**SSHG_05532 (Secreted solute binding protein) in Streptomyces albus**

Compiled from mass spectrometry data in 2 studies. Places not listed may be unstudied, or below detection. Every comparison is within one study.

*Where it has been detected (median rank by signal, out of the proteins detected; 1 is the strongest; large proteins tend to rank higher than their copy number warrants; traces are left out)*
* cultured cells | no. 800 of 2200 (1 study)

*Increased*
* Streptomyces albus cultures grown in test tubes for 1 day | 1 copy of CYP119 vs control strain without CYP119 | 11x (n=6)
* Streptomyces albus cultures grown in test tubes for 1 day | 3 copies of CYP119 vs control strain without CYP119 | 5.5x (n=6)